== Actin, aortic smooth muscle (ACTA2) in Homo sapiens [P62736] (entries 1 to 164 of 329) ==

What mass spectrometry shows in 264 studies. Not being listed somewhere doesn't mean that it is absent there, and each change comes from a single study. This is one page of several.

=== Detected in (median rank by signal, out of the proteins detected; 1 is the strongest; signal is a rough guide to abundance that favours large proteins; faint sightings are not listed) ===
- urinary bladder | no. 1 of 4600 (1 study)
- femoral artery | no. 1 of 3600 (1 study)
- infrarenal aorta | no. 1 of 2300 (1 study)
- appendix | no. 1 of 2000 (1 study)
- thoracic aorta | no. 2 of 6800 (1 study)
- Burkitt lymphoma tumor | no. 2 of 4900 (1 study)
- bile duct | no. 2 of 4600 (1 study)
- endometrium | no. 2 of 4000 (1 study)
- right atrial appendage | no. 2 of 3900 (1 study)
- MFM223 and MDA-MB-231 cells | no. 3 of 6900 (1 study)
- cytotrophoblast progenitor cells | no. 2 of 2900 (1 study)
- circulating osteoprogenitor cells | no. 2 of 2900 (1 study)
- umbilical artery | no. 1 of 500 (1 study)
- prostate | no. 2 of 1600 (4 studies, 1 to 200)
- OVCAR-8 cells | no. 4 of 6000 (1 study)
- MRC-5 cells | no. 4 of 5900 (1 study)
- adipose-derived stem cells | no. 3 of 3100 (1 study)
- anus | no. 3 of 2600 (1 study)
- ReN-derived astrocytes | no. 3 of 2300 (1 study)
- iPSC-derived cardiomyocytes | no. 5 of 6200 (3 studies, 2 to 62)
- MRC-5 cells (Homo sapiens with Simian adenovirus Y25 with Severe acute respiratory syndrome coronavirus 2) | no. 5 of 5900 (1 study)
- fibroblasts (Homo sapiens with Murine respirovirus) | no. 6 of 7300 (1 study)
- seminal vesicle | no. 3 of 1800 (1 study)
- coronary artery smooth muscle cells | no. 5 of 3400 (1 study)
- intestine | no. 4 of 2200 (1 study)
- HFFF-TERT fibroblasts (Homo sapiens with Human betaherpesvirus 5) | no. 7 of 6200 (1 study)
- urothelial cells (Homo sapiens with BK polyomavirus) | no. 8 of 7500 (1 study)
- urothelial cells | no. 8 of 7500 (1 study)
- bone marrow mesenchymal progenitor cells | no. 6 of 3500 (1 study)
- carotid artery | no. 2 of 370 (1 study)
- dental pulp stem cells | no. 7 of 4400 (1 study)
- temporal lobe | no. 7 of 3800 (1 study)
- tonsil | no. 6 of 2200 (1 study)
- adrenal gland | no. 8 of 3600 (1 study)
- parietal cortex | no. 9 of 3700 (1 study)
- HPNE cells | no. 8 of 2600 (2 studies)
- nasal mucosa | no. 10 of 4000 (1 study)
- medulla oblongata | no. 9 of 2900 (1 study)
- uterosacral ligament | no. 5 of 870 (1 study)
- hepatic stellate cells | no. 14 of 6400 (1 study)
- thyroid | no. 8 of 2100 (2 studies, 6 to 10)
- SiHa cells | no. 7 of 1400 (1 study)
- renal proximal tubular epithelial cells | no. 17 of 7500 (1 study)
- HPAF-II cells | no. 15 of 4900 (1 study)
- renal proximal tubular epithelial cells (Homo sapiens with BK polyomavirus) | no. 20 of 7500 (1 study)
- C-33 A cells | no. 9 of 1400 (1 study)
- lentoid bodies | no. 24 of 8700 (1 study)
- Capan-2 cells | no. 19 of 4900 (1 study)
- occipital cortex | no. 17 of 3800 (1 study)
- colon | no. 19 of 4300 (5 studies, 1 to 2900)
- tumor | no. 24 of 6200 (1 study)
- pancreatic cancer cell lines | no. 19 of 3500 (1 study)
- iPSC-derived astrocytes (Homo sapiens with JC polyomavirus) | no. 30 of 7600 (1 study)
- HFFF-TERT fibroblasts (Homo sapiens with Vaccinia virus) | no. 28 of 5800 (1 study)
- ovary | no. 19 of 2300 (1 study)
- HFFF-TERT fibroblasts | no. 31 of 5700 (1 study)
- medulla-derived Silk-Ovarioids | no. 11 of 580 (1 study)
- pancreatic tumor stroma | no. 20 of 1900 (1 study)
- THP-1 macrophages (Homo sapiens with Vaccinia virus) | no. 39 of 7200 (1 study)
- carotid atherosclerotic plaque | no. 19 of 1600 (1 study)
- DKFZ-BT66 cells | no. 37 of 5700 (1 study)
- mural thrombus | no. 21 of 1700 (1 study)
- DKFZ-BT40 cells | no. 38 of 5600 (1 study)
- coronary artery | no. 16 of 880 (1 study)
- cortex-derived Silk-Ovarioids | no. 13 of 580 (1 study)
- iPSC-derived podocytes | no. 32 of 3400 (1 study)
- mitral valve | no. 28 of 1900 (2 studies, 20 to 35)
- PANC-1 cells | no. 47 of 5300 (3 studies, 8 to 58)
- mammary gland | no. 21 of 950 (1 study)
- ARPE-19 cells | no. 63 of 8300 (1 study)
- dermal fibroblasts | no. 54 of 5400 (4 studies, 40 to 95)
- dermis | no. 21 of 810 (1 study)
- kidney | no. 33 of 1900 (5 studies, 4 to 100)
- iris | no. 40 of 2800 (1 study)
- pheochromocytoma cells | no. 48 of 3600 (1 study)
- MelJuSo cells | no. 66 of 6700 (1 study)
- foreskin fibroblasts | no. 77 of 9000 (1 study)
- ovarian tumor | no. 70 of 6400 (1 study)
- gastric tumor stroma | no. 35 of 1500 (1 study)
- paraganglioma | no. 55 of 3500 (1 study)
- retina | no. 43 of 2100 (1 study)
- liver sinusoidal endothelial cells | no. 79 of 6800 (1 study)
- MIA PaCa-2 cells | no. 72 of 5000 (4 studies, 5 to 1100)
- craniopharyngioma | no. 64 of 3600 (1 study)
- brain microvascular endothelial cells | no. 87 of 6500 (2 studies, 25 to 150)
- trophectoderm-like cells | no. 100 of 8600 (1 study)
- mesangial cells | no. 110 of 6800 (1 study)
- HMC3 cells | no. 120 of 8200 (1 study)
- pancreatic tumor | no. 69 of 2500 (2 studies, 17 to 120)
- skin tumor | no. 33 of 530 (1 study)
- BT-20 cells | no. 130 of 8100 (1 study)
- stem cell-derived cardiomyocyte aggregates | no. 91 of 4000 (1 study)
- embryoid bodies | no. 140 of 9000 (1 study)
- astrocytes | no. 100 of 4800 (2 studies, 1 to 200)
- cultured breast cell line | no. 120 of 6900 (1 study)
- A2780 cells | no. 140 of 7600 (2 studies, 51 to 220)
- breast | no. 130 of 6600 (2 studies, 40 to 220)
- stem cell-derived islets | no. 110 of 4700 (1 study)
- pancreatic tumor epithelium | no. 93 of 3200 (1 study)
- MCF7-TR cells | no. 99 of 3100 (1 study)
- jejunal mucosa | no. 140 of 6400 (1 study)
- HFFF2 cells | no. 150 of 6700 (1 study)
- visceral adipose tissue | no. 93 of 2500 (1 study)
- skin | no. 96 of 2400 (6 studies, 19 to 240)
- colon submucosa/wall | no. 110 of 3000 (1 study)
- gastric tumor tissue immune cells | no. 84 of 1600 (1 study)
- BJ-5ta cells | no. 200 of 6400 (1 study)
- lung | no. 150 of 3200 (6 studies, 5 to 2400)
- frontal cortex | no. 170 of 4100 (3 studies, 8 to 270)
- embryonic stem cells | no. 260 of 9300 (2 studies, 4 to 510)
- synovial membrane | no. 220 of 7000 (1 study)
- jejunal enterocytes | no. 210 of 6200 (1 study)
- pancreatic neuroendocrine neoplasm | no. 220 of 7000 (1 study)
- white matter | no. 170 of 4000 (2 studies, 20 to 320)
- subcutaneous adipose tissue | no. 190 of 4800 (2 studies, 150 to 230)
- cholangiocytes | no. 240 of 7500 (1 study)
- ovarian carcinoma | no. 200 of 4400 (1 study)
- colon mucosa | no. 190 of 3700 (4 studies, 12 to 480)
- iPSC-derived macrophages | no. 220 of 4500 (2 studies, 87 to 360)
- jejunal enteroids | no. 290 of 6700 (1 study)
- glomerulus | no. 110 of 930 (3 studies, 86 to 160)
- lung tumor | no. 260 of 4700 (3 studies, 38 to 340)
- gastric tumor tissue | no. 150 of 1500 (1 study)
- kidney cortex | no. 310 of 6200 (1 study)
- chorionic villi | no. 110 of 770 (1 study)
- RPE1 cells | no. 280 of 3000 (2 studies, 180 to 370)
- placenta | no. 240 of 2000 (2 studies, 8 to 470)
- left atrium | no. 390 of 5300 (1 study)
- HFF cells infected with parasites (Toxoplasma gondii with Homo sapiens) | no. 360 of 4000 (1 study)
- myotubes | no. 390 of 4800 (1 study)
- kidney tubules | no. 410 of 5000 (1 study)
- sural nerve | no. 180 of 920 (1 study)
- tubulointerstitium | no. 220 of 1300 (1 study)
- RD cells (Homo sapiens with Enterovirus A71) | no. 310 of 2600 (1 study)
- placental villi (Homo sapiens with Zika virus) | no. 350 of 3200 (1 study)
- astrocytes (Homo sapiens with Severe acute respiratory syndrome coronavirus 2) | no. 460 of 5600 (1 study)
- placental villi | no. 360 of 3200 (1 study)
- induced neurons | no. 590 of 8700 (2 studies, 51 to 1100)
- astrocytes (Homo sapiens with Human immunodeficiency virus 1 with Severe acute respiratory syndrome coronavirus 2) | no. 500 of 5600 (1 study)
- iPSC-derived cardioids | no. 460 of 4600 (1 study)
- colorectal tumor | no. 440 of 4000 (3 studies, 17 to 640)
- melanoma | no. 490 of 4800 (1 study)
- epidermis | no. 280 of 1600 (2 studies, 42 to 520)
- liver | no. 520 of 4700 (15 studies, middle half 66 to 770)
- pancreatic islets | no. 590 of 5800 (2 studies, 9 to 1200)
- meningioma | no. 260 of 1100 (1 study)
- trophoblast stem cells | no. 560 of 4400 (1 study)
- hESC-derived organoids | no. 720 of 7200 (1 study)
- heart left ventricle | no. 560 of 4000 (2 studies, 170 to 940)
- Tig120 fibroblasts | no. 520 of 3500 (1 study)
- medulloblastoma | no. 850 of 8200 (1 study)
- cultured adipocytes | no. 730 of 6000 (1 study)
- medulloblastoma tumor | no. 900 of 8300 (1 study)
- dermal microvascular endothelial cells | no. 830 of 6700 (2 studies, 200 to 1500)
- adipocytes | no. 620 of 3700 (2 studies, 520 to 730)
- kidney tubular epithelial cells | no. 1000 of 9200 (1 study)
- HFFF2 cells (Homo sapiens with Human betaherpesvirus 5) | no. 890 of 6800 (1 study)
- heart | no. 650 of 3200 (2 studies, 14 to 1300)
- kidney organoids | no. 670 of 3400 (1 study)
- SW1463 cells | no. 1100 of 8600 (1 study)
- myocardium | no. 950 of 6000 (1 study)
- left ventricle | no. 860 of 4400 (2 studies, 700 to 1000)
- anterior lens capsule | no. 980 of 5500 (1 study)
- exocrine pancreas | no. 1200 of 6700 (1 study)